GLYMA_15G026500 Lipoxygenase, Glycine max [A0A0R0G554]

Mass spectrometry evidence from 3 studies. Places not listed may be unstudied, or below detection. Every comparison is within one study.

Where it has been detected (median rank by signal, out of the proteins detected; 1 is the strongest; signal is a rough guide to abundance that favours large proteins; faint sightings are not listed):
- leaf	rank 30 of 1800 (3 studies, 26 to 40)
- leaf (Glycine max with Tetranychus urticae)	rank 26 of 840 (1 study)

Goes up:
- low phosphate vs high phosphate, in first trifoliate leaves of soybean (Williams 82) seedlings grown hydroponically: 1.9x (n=3)

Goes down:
- Tetranychus urticae infestation (21 days) vs not infested, in leaves of soybean plants (Glycine max): 1.7x (n=3)